**DGDG 18:2_18:4**

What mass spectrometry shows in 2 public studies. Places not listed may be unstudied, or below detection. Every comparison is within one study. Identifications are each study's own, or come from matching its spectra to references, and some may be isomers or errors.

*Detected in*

fruit (Fragaria x ananassa)  1 study
stool (Homo sapiens)  1 study
leaf (Ocimum basilicum)  1 study